L-fucose kinase (FCSK) in Homo sapiens

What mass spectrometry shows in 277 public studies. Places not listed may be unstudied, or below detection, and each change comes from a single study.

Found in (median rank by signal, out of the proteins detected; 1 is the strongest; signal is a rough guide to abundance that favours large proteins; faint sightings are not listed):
- oocytes | rank 390 of 1900 (1 study)
- blood | rank 620 of 3400 (1 study)
- soleus muscle | rank 970 of 5800 (1 study)
- germinal vesicle oocytes | rank 1300 of 6000 (1 study)
- lens | rank 480 of 880 (2 studies, 340 to 630)
- intestinal organoid monolayers (Homo sapiens with microbial community) | rank 1400 of 6300 (1 study)
- kidney cortex | rank 1500 of 6200 (1 study)
- intestinal epithelial cell monolayers | rank 1500 of 5500 (1 study)
- choroid plexus organoids | rank 1700 of 6300 (1 study)
- 2-cell embryo | rank 1600 of 6100 (1 study)
- kidney tubulointerstitium | rank 1700 of 6800 (1 study)
- skull | rank 1200 of 3300 (1 study)
- sperm | rank 1700 of 5000 (3 studies, 880 to 3000)
- jejunal enterocytes | rank 2000 of 6200 (1 study)
- skin tumor | rank 2000 of 6500 (1 study)
- intestine | rank 1300 of 2600 (1 study)
- medulla oblongata | rank 1400 of 2900 (1 study)
- articular chondrocytes | rank 2400 of 7200 (1 study)
- blood neutrophils | rank 1900 of 4400 (4 studies, 80 to 2500)
- chronic lymphocytic leukemia cells | rank 1700 of 3400 (2 studies, 1400 to 2000)
- endometrium | rank 1900 of 4000 (1 study)
- exocrine pancreas | rank 2300 of 5800 (2 studies, 1100 to 3400)
- breast | rank 2500 of 7300 (1 study)
- BT-474 cells | rank 2800 of 8000 (2 studies, 2700 to 2800)
- cultured breast cell line | rank 2600 of 6900 (1 study)
- olfactory bulb | rank 1600 of 2700 (1 study)
- enteroids | rank 2500 of 6300 (1 study)
- hepatocytes | rank 2000 of 4100 (5 studies, 1600 to 2600)
- jejunal mucosa | rank 2600 of 6400 (1 study)
- prostate cancer organoids | rank 2700 of 7100 (1 study)
- kidney | rank 2000 of 3900 (3 studies, 1100 to 2800)
- liver metastasis | rank 2700 of 7000 (1 study)
- lung | rank 2800 of 7300 (4 studies, 1900 to 3900)
- midbrain organoids | rank 2600 of 6300 (1 study)
- white matter | rank 2400 of 5200 (2 studies)
- substantia nigra | rank 2400 of 5000 (2 studies, 1600 to 3100)
- liver | rank 2400 of 5000 (12 studies, middle half 2100 to 3100)
- primary hepatocytes | rank 2500 of 5400 (2 studies, 2200 to 2900)
- brain | rank 2400 of 4900 (4 studies, 1200 to 2600)
- retinal pigment epithelium | rank 3000 of 7100 (1 study)
- colorectal cancer organoids | rank 2800 of 6300 (2 studies, 1900 to 3700)
- pancreas | rank 2800 of 6200 (3 studies, 1000 to 3500)
- Merkel cell carcinoma xenograft tumor (Homo sapiens with Mus musculus) | rank 3700 of 11000 (1 study)
- prostate tumor orthograft (Homo sapiens with Mus musculus) | rank 2000 of 3000 (1 study)
- BT-20 cells | rank 2800 of 6000 (2 studies, 2400 to 3300)
- thyroid gland | rank 2300 of 4100 (2 studies, 2300 to 2400)
- anterior lens capsule | rank 2700 of 5500 (1 study)
- prefrontal cortex | rank 3400 of 8500 (1 study)
- MCF7 and T47D cells | rank 3200 of 7400 (1 study)
- exocrine pancreas parenchyma | rank 2800 of 5900 (1 study)
- SW1463 cells | rank 3500 of 8600 (1 study)
- cerebral cortex | rank 2900 of 6100 (2 studies, 2800 to 3100)
- adrenal gland | rank 3100 of 6900 (2 studies, 2900 to 3400)
- colon mucosa | rank 2200 of 3300 (1 study)
- Caco-2 cells | rank 2900 of 6000 (2 studies, 2600 to 3300)
- meninges | rank 2100 of 3100 (1 study)
- patient-derived tumoroids | rank 3100 of 6600 (1 study)
- temporal lobe | rank 2400 of 3800 (1 study)
- tumor | rank 3000 of 6200 (1 study)
- parietal cortex | rank 2300 of 3700 (1 study)
- jejunal enteroids | rank 3200 of 6700 (1 study)
- THP-1 macrophages | rank 3300 of 7100 (1 study)
- cerebellum | rank 2400 of 3900 (1 study)
- THP-1 macrophages (Homo sapiens with Vaccinia virus) | rank 3300 of 7200 (1 study)
- cervical squamous cell carcinoma cells | rank 3100 of 6300 (1 study)
- naive T cells | rank 2900 of 5400 (1 study)
- subcutaneous adipose tissue | rank 2500 of 3900 (1 study)
- frontal cortex | rank 2900 of 5300 (2 studies, 1900 to 3900)
- trophectoderm-like cells | rank 3700 of 8600 (1 study)
- hippocampus | rank 2800 of 5000 (2 studies, 2600 to 3000)
- temporal cortex | rank 2900 of 5300 (1 study)
- perirhinal cortex | rank 2800 of 4900 (1 study)
- colon organoids | rank 2900 of 5400 (2 studies, 1700 to 4200)
- CA1 region of hippocampus | rank 2900 of 5300 (1 study)
- peripheral blood mononuclear cells | rank 3000 of 5500 (2 studies, 2800 to 3100)
- blastocyst | rank 3100 of 5800 (1 study)
- skin organoid epidermis | rank 3400 of 7100 (1 study)
- entorhinal cortex | rank 2800 of 4800 (1 study)
- myocardium | rank 3100 of 6000 (1 study)
- liver spheroids | rank 3100 of 5900 (1 study)
- medulloblastoma | rank 3600 of 7700 (2 studies, 3300 to 3900)
- brainstem | rank 2600 of 4000 (1 study)
- lung tumor | rank 3300 of 6600 (3 studies, 3300 to 3500)
- pancreatic tumor | rank 3700 of 8200 (2 studies, 3300 to 4100)
- skeletal muscle | rank 2800 of 4700 (3 studies, 2000 to 3100)
- iPSC-derived microglia | rank 3400 of 6700 (2 studies, 2900 to 3800)
- esophagus | rank 3200 of 6000 (1 study)
- pancreatic islets | rank 3200 of 5800 (2 studies, 3100 to 3200)
- ovarian tumor | rank 3600 of 7700 (2 studies, 2200 to 5100)
- hepatocyte spheroids | rank 2500 of 3700 (1 study)
- Caco-2 cells (Homo sapiens with Severe acute respiratory syndrome coronavirus 2) | rank 3000 of 5200 (1 study)
- kidney tubules | rank 3000 of 5000 (1 study)
- glioblastoma cells | rank 4000 of 8700 (2 studies, 3100 to 4800)
- cerebral organoids | rank 3500 of 6800 (3 studies, 1300 to 3700)
- KM12SM cells | rank 3500 of 6700 (1 study)
- pancreatic cancer cells | rank 3400 of 6300 (1 study)
- medulloblastoma tumor | rank 3900 of 8300 (1 study)
- TT cells | rank 3900 of 8100 (1 study)
- CD4+CCR6+ T cells | rank 3100 of 5000 (1 study)
- colon | rank 2900 of 4400 (3 studies, 2600 to 4200)
- KM12C cells | rank 3600 of 6800 (1 study)
- melanoma | rank 3800 of 7400 (2 studies, 2900 to 4600)
- PNT1A cells | rank 3200 of 5300 (1 study)
- colorectal tumor | rank 4000 of 8000 (2 studies, 3000 to 4900)
- MM.1S cells | rank 3900 of 7600 (2 studies, 3600 to 4100)
- MDA-MB-415 cells | rank 2800 of 4000 (1 study)
- RC-K8 cells | rank 4000 of 7800 (1 study)
- COR-L24 cells | rank 4100 of 8500 (1 study)
- T47D cells | rank 3300 of 5300 (2 studies, 2400 to 4200)
- LNCaP cells | rank 3600 of 6300 (3 studies, 2100 to 3900)
- iPSC-derived macrophages | rank 4300 of 9100 (1 study)
- AML cells | rank 3600 of 6200 (2 studies, 3300 to 3800)
- A-498 cells | rank 3900 of 7400 (1 study)
- skin | rank 3300 of 5400 (1 study)
- 22Rv1 cells | rank 3700 of 6700 (3 studies, 2800 to 3900)
- skull bone marrow | rank 3000 of 4300 (1 study)
- pancreatic neuroendocrine neoplasm | rank 3900 of 7000 (1 study)
- colon goblet cells | rank 3800 of 6800 (1 study)
- induced neurons | rank 4100 of 7800 (2 studies, 2300 to 5900)
- LS180 cells | rank 4900 of 11000 (1 study)
- LNCaP AI cells | rank 3900 of 6700 (1 study)
- JJN-3 cells | rank 4300 of 8400 (1 study)
- HT-29 cells | rank 4500 of 9100 (3 studies, 3300 to 4900)
- HUVEC | rank 4400 of 8900 (2 studies, 3500 to 5400)
- renal proximal tubular epithelial cells | rank 3800 of 6400 (1 study)
- right atrium | rank 3500 of 5300 (1 study)
- breast tumor | rank 3900 of 6700 (1 study)
- renal proximal tubular epithelial cells (Homo sapiens with BK polyomavirus) | rank 3800 of 6400 (1 study)
- kidney tubular epithelial cells | rank 4600 of 9200 (1 study)
- iPSC-derived retinal pigment epithelium | rank 4200 of 7600 (1 study)
- bone marrow plasma cells | rank 3700 of 5900 (1 study)
- K562 cells | rank 4200 of 7200 (8 studies, middle half 3400 to 4600)
- neutrophils | rank 3500 of 5000 (1 study)
- thoracic aorta | rank 4100 of 6800 (1 study)
- memory T cells | rank 3700 of 5500 (1 study)
- KM12L4a cells | rank 3700 of 5600 (1 study)
- D283 Med cells | rank 4900 of 9600 (1 study)
- NCI-H929 cells | rank 4600 of 8500 (1 study)
- iPSC-derived neuronal cells | rank 4400 of 7600 (1 study)
- MCF10A cells | rank 4300 of 7400 (3 studies, 3600 to 4500)
- lentoid bodies | rank 4700 of 8700 (1 study)
- prostate cancer cells | rank 4900 of 9600 (1 study)
- Calu-3 cells (Homo sapiens with Severe acute respiratory syndrome coronavirus 2) | rank 4400 of 7400 (1 study)
- GSC456 glioblastoma stem cells | rank 4200 of 7000 (1 study)
- monocyte-derived macrophages | rank 3900 of 5800 (2 studies, 3700 to 4000)
- HEK293 cells | rank 5000 of 9300 (2 studies, 2900 to 7100)
- transplanted colon organoids | rank 4200 of 6700 (1 study)
- pelvis bone marrow | rank 3800 of 5500 (1 study)
- liver sinusoidal endothelial cells | rank 4300 of 6800 (1 study)
- differentiated neural progenitor cells | rank 4000 of 5900 (1 study)
- metastatic pancreatic ductal adenocarcinoma tumor | rank 4400 of 7000 (1 study)
- MCF-7 cells | rank 4600 of 7800 (10 studies, middle half 4500 to 4800)
- NCI-H2030 cells | rank 4700 of 7900 (1 study)
- MIA PaCa-2 cells | rank 4100 of 6100 (1 study)
- U2OS cells | rank 5100 of 9300 (2 studies, 4900 to 5400)
- iPSC-derived cardiomyocytes | rank 5000 of 8800 (2 studies, 3200 to 6800)
- OPM-2 cells | rank 4800 of 8100 (1 study)
- iPSC-derived dopaminergic neurons | rank 5100 of 8800 (1 study)
- synovial membrane | rank 4500 of 7000 (1 study)
- A549 cells | rank 4900 of 8100 (5 studies, 4100 to 5600)
- A549-hACE2 cells (Homo sapiens with Severe acute respiratory syndrome coronavirus 2) | rank 4400 of 6700 (1 study)
- A549-hACE2 cells | rank 4500 of 6700 (1 study)
- SK-MEL-147 cells | rank 4900 of 8000 (1 study)
- Jurkat cells | rank 4800 of 7600 (4 studies, 4500 to 5900)
- T-REx-293 cells | rank 5200 of 8900 (1 study)
- OCI-Ly1 cells | rank 4900 of 7900 (1 study)
- LS1034 cells | rank 4900 of 7900 (1 study)
- organotypic epidermis | rank 4600 of 6700 (1 study)
- microglia | rank 4700 of 7200 (1 study)
- placenta barrier model | rank 4700 of 7000 (1 study)
- 1321N1 cells | rank 5800 of 11000 (1 study)
- H460 cells | rank 4500 of 6500 (1 study)
- A375 cells | rank 5000 of 8000 (2 studies, 5000 to 5100)
- iPSC-derived midbrain progenitor cells | rank 4600 of 6700 (1 study)
- mammary xenograft tumor (Homo sapiens with Mus musculus) | rank 5100 of 8100 (1 study)
- VCaP cells | rank 4800 of 7100 (1 study)
- MFM223 and MDA-MB-231 cells | rank 4700 of 6900 (1 study)
- NCI-H1568 cells | rank 4800 of 7200 (1 study)
- ARPE-19 cells | rank 5200 of 8300 (1 study)
- SW620 cells | rank 4900 of 7300 (2 studies, 4400 to 5400)
- RKO cells | rank 4900 of 7300 (1 study)
- SH-SY5Y cells | rank 5600 of 9400 (3 studies, 4800 to 6000)
- HEK293T cells | rank 5300 of 8500 (5 studies, 2000 to 6400)
- A431 cells | rank 5200 of 7900 (1 study)
- cultured cancer cells | rank 5400 of 8300 (1 study)
- Huh7 cells | rank 6000 of 10000 (2 studies, 5600 to 6400)
- embryoid bodies | rank 5600 of 8900 (1 study)
- HMy2.C1R cells | rank 5200 of 7700 (1 study)
- SK-MEL-2 cells | rank 5300 of 8000 (1 study)
- blood outgrowth endothelial cells | rank 5400 of 8300 (1 study)
- SK-MEL-28 cells | rank 6200 of 11000 (1 study)
- liver endothelial cells | rank 5600 of 8400 (1 study)
- kidney endothelial cells | rank 5700 of 8500 (1 study)
- HCT116 cells | rank 6400 of 11000 (1 study)
- brain endothelial cells | rank 5800 of 8500 (1 study)
- endothelial colony forming cells | rank 5800 of 8300 (1 study)
- aortic endothelial cells | rank 5900 of 8600 (1 study)
- MDA-MB-468 cells | rank 7500 of 11000 (1 study)

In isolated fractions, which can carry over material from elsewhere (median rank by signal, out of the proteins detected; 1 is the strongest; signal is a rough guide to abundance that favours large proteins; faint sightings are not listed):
- retina, lysis buffer extract | rank 1000 of 4400 (1 study)

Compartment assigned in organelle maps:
- cytosol | HEK293 cells, SGBS adipocytes, SGBS preadipocytes

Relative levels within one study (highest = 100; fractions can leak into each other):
- kidney cancer cell lines 100, large intestine cancer cell lines 81, stomach cancer cell lines 64, pleura cancer cell lines 63, down to bone cancer cell lines 31
- HCC70 cells 100, MCF7 cells 82, LCC2 cells 63, SK-BR-3 cells 57, down to BT-549 cells 36
- BT-20 cells 100, T47D cells 99, HCC1419 cells 97, MCF7 cells 74, down to MDA-MB-157 cells 43
- HCC2157 cells 100, MDA-MB-453 cells 97, HCC1599 cells 83, SUM185PE cells 65, down to BT-549 cells 47
- hepatocytes 100, liver sinusoidal endothelial cells 20, hepatic stellate cells 12, Kupffer cells 11
- TALL-104 cells 100, CCRF-SB cells 67, COG-LL-356h cells 61, Kasumi-10 cells 54, down to HPB-ALL cells 30
- TT cells 100, COR-L24 cells 90, KYSE-270 cells 2

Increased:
- 22Rv1 prostate cancer cells vs benign RWPE-1 cells, both in MEM, in human 22Rv1 prostate cancer cells vs human RWPE-1 benign prostate epithelial cells: 1.9-fold (n=3)
- SARS-CoV infection vs mock, both vehicle-treated, in primary normal human bronchial epithelial cells (NHBE) grown in culture: 3.3-fold (n=6)
- SARS-CoV-2 infection (24 h) vs mock, in human Calu-3 cells: 1.4-fold (n=3)
- cortical organoids (IDMA medium) vs undifferentiated iPSCs, in 10-week cortical organoids differentiated from human induced pluripotent stem cells vs human induced pluripotent stem cells (UCLiOO017-A-1 line): quantified only in IDMA organoid (n=3)
- 120 days of differentiation vs undifferentiated stem cells, in human neocortex-derived neuroepithelial stem cell cultures: 4.7-fold (n=2)
- embryoid body differentiation vs undifferentiated stem cells, in embryoid bodies differentiated from human H9 embryonic stem cells vs human H9 embryonic stem cells: 1.3-fold (n=3)
- embryoid body differentiation vs undifferentiated stem cells, in embryoid bodies differentiated from human HS980 embryonic stem cells vs human HS980 embryonic stem cells: 1.6-fold (n=3)
- gefitinib-resistant HCC827/GR vs parental HCC827, in human HCC827 lung adenocarcinoma cells: 2.6-fold (n=3)
- serum starvation (0.01% FBS, 1 day) vs complete medium, in proliferative early-passage human IMR90 lung fibroblasts: 1.6-fold (n=3)
- induced hepatocytes vs iPSCs, both control, in induced hepatocytes differentiated from human iPSCs in culture vs human induced pluripotent stem cells: quantified only in iHep control (n=5)
- Ngn2-induced neurons (18 days) vs hiPSCs, in human hiPSC-derived Ngn2-induced neurons vs human hiPSCs: 3.9-fold (n=2)
- day 2 vs day 0 of neuronal differentiation, in H9 human embryonic stem cells differentiating into induced neurons by NGN2 induction: 1.4-fold (n=2)
- day 4 vs day 0 of neuronal differentiation, in H9 human embryonic stem cells differentiating into induced neurons by NGN2 induction: 2.1-fold (n=2)
- day 6 vs day 0 of neuronal differentiation, in H9 human embryonic stem cells differentiating into induced neurons by NGN2 induction: 2.3-fold (n=2)
- day 8 vs day 0 of neuronal differentiation, in H9 human embryonic stem cells differentiating into induced neurons by NGN2 induction: 2.4-fold (n=2); this study has 2 more such comparisons
- day 7 of neuronal induction vs undifferentiated iPSCs, in human iPSC-derived cells carrying doxycycline-inducible NGN2, cultured feeder-free: 2.1-fold (n=3)
- day 14 of neuronal induction vs undifferentiated iPSCs, in human iPSC-derived cells carrying doxycycline-inducible NGN2, cultured feeder-free: 1.7-fold (n=3)
- day 60 vs day 5 of maturation, cTnC D65A mutant, in human iPSC-derived cardiomyocytes: 5.6-fold (n=3)
- day 17 of differentiation vs day 0, in human induced pluripotent stem cells differentiated into keratinocytes in culture: 3.4-fold (n=5)
- day 3 of neuronal differentiation vs undifferentiated iPSCs, in human KOLF2.1J iPSCs differentiated into neurons in culture: 2.4-fold (n=5)
- day 10 of neuronal differentiation vs undifferentiated iPSCs, in human KOLF2.1J iPSCs differentiated into neurons in culture: 2.6-fold (n=5)
- day 14 of neuronal differentiation vs undifferentiated iPSCs, in human KOLF2.1J iPSCs differentiated into neurons in culture: 1.8-fold (n=5)
- day 21 of neuronal differentiation vs undifferentiated iPSCs, in human KOLF2.1J iPSCs differentiated into neurons in culture: 2-fold (n=5)
- long-term estrogen-deprived (LTED) cells in their own estrogen-free medium vs parental cells in normal medium, in human MCF7 breast cancer cells: 1.7-fold (n=3)
- tamoxifen-resistant (TAMR) cells with 4-hydroxytamoxifen vs parental cells in normal medium, in human MCF7 breast cancer cells: 1.6-fold (n=3)
- long-term estrogen deprivation vs parental regular medium, in human MCF7 breast cancer cells: 2.3-fold (n=3)
- 100 nM crenolanib vs DMSO control, in human MOLM-14 acute myeloid leukemia cells: 1.5-fold (n=3)
- long-term zinc treatment vs untreated, in human PC-3 prostate cancer cells: 1.8-fold (n=3)
- day 3 vs day 0 of neuronal induction, 2D culture, in human ReNcell neural stem cells differentiated into neurons: 1.7-fold (n=2)
- day 8 vs day 0 of neuronal induction, 2D culture, in human ReNcell neural stem cells differentiated into neurons: 2.5-fold (n=2)
- day 18 vs day 0 of neuronal induction, 2D culture, in human ReNcell neural stem cells differentiated into neurons: 2.6-fold (n=2)
- day 3 vs day 0 of neuronal induction, 3D culture, in human ReNcell neural stem cells differentiated into neurons: 1.3-fold (n=2)
- day 8 vs day 0 of neuronal induction, 3D culture, in human ReNcell neural stem cells differentiated into neurons: 1.4-fold (n=2)
- HFrEF without right ventricular dysfunction vs non-failing donor hearts, in right ventricular myocardium of human hearts: 3.7-fold (n=10)
- differentiation for 10 days vs undifferentiated, wild type, in human SH-SY5Y neuroblastoma cells: 1.7-fold (n=3)
- PMA-differentiated M0 macrophages vs undifferentiated THP-1 monocytes, in PMA-differentiated human THP-1 macrophages vs human THP-1 cells: 2.1-fold (n=3)
- 2% DMSO vs N2B27 medium without DMSO, in human naive pluripotent stem cells differentiated in 2D culture toward trophectoderm: 1.5-fold

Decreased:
- term vs second trimester gestation, in extracellular vesicles isolated from human amniotic fluid: 2.3-fold (n=6)
- EBV infection (2 days) vs uninfected, in primary B cells isolated from human peripheral blood and cultured: 1.6-fold (n=3)
- EBV infection (4 days) vs uninfected, in primary B cells isolated from human peripheral blood and cultured: 2-fold (n=3)
- EBV infection (7 days) vs uninfected, in primary B cells isolated from human peripheral blood and cultured: 2.4-fold (n=3)
- EBV infection (14 days) vs uninfected, in primary B cells isolated from human peripheral blood and cultured: 1.9-fold (n=3)
- 96 h after BCR stimulation vs before stimulation, in primary chronic lymphocytic leukemia B cells from peripheral blood of patients, cultured ex vivo: 2.2-fold (n=6)
- invasive carcinoma vs FOXJ1-negative epithelium, in laser-microdissected epithelial cells from human fallopian tube lesions and high-grade serous carcinoma: 1.8-fold (n=6)
- BRG1 knockout after 8 months vs early time point, in human HCT116 colorectal cancer cells: 1.6-fold (n=2)
- hypoxia (1% O2, 1 week) vs normoxia (21% O2), in human HEK293 wild-type cells: 1.7-fold (n=3)
- chronic heat stress 39 °C for 1 day vs 37 °C, wild type, in human HEK293T cells: 2.4-fold (n=3)
- lesional vs non-lesional skin of psoriasis patients, in laser-microdissected inner epidermis (excluding stratum corneum) of human skin biopsies: 1.8-fold (n=8)
- lesional psoriasis skin vs healthy control skin, in laser-microdissected inner epidermis (excluding stratum corneum) of human skin biopsies: 1.8-fold (n=8)
- CDS2 knockout vs control sgRNA, in human K562 leukemia cells: 1.6-fold (n=4)
- hepatocellular carcinoma tumor vs adjacent non-tumor tissue, in liver tissue from patients with hepatocellular carcinoma: 1.8-fold (n=124)
- large cell neuroendocrine carcinoma vs adenocarcinoma, in early-stage non-small cell lung cancer tumours: 1.3-fold (n=10)
- acinar cell carcinoma vs normal, in formalin-fixed paraffin-embedded pancreas tissue from people: 1.6-fold (n=9)
- 48 h after enzymatic dissociation vs undissociated monolayer, in human induced pluripotent stem cell-derived retinal pigment epithelium monolayers: 1.4-fold (n=3)
- temozolomide for 21 days vs untreated, in human U251 glioblastoma cells under continuous temozolomide treatment: 2.1-fold (n=5)
- TBXT-inhibiting DARPin D4 vs control DARPin E3_5, both with non-targeting sgRNA, in human UM-Chor1 chordoma cells expressing Cas9: 1.9-fold (n=3)

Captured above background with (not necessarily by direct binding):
- EV RNA-tagged pull-down vs control, 3 h co-incubation, in RNA-binding protein pull-downs from human Jurkat T cells co-incubated with EVs from RBE cells: quantified only in EV RNA 3 h (n=3)
- EV RNA-tagged pull-down vs control, 5 h co-incubation, in RNA-binding protein pull-downs from human Jurkat T cells co-incubated with EVs from RBE cells: quantified only in EV RNA 5 h (n=3)

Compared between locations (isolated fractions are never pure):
- nucleus vs cytosol, resting cells, in Homo sapiens CD4+ T cells: 3.8-fold lower (n=3)
- membrane/organelle fraction vs cytosol, resting cells, in Homo sapiens CD4+ T cells: 2.5-fold lower (n=3)
- supermeres vs extracellular vesicle pellet, 2D culture, in conditioned medium of human DiFi colorectal cancer cells: quantified only in EV pellet 2D (n=3)
- supermeres vs extracellular vesicle pellet, 3D culture, in conditioned medium of human DiFi colorectal cancer cells: quantified only in EV pellet 3D (n=3)
- hepatic stellate cells vs hepatocytes, in Homo sapiens: 7.6-fold lower (n=3)
- liver sinusoidal endothelial cells vs hepatocytes, in Homo sapiens: 4-fold lower (n=3)
- skull vs vertebra, in Homo sapiens: 1.6-fold higher (n=15)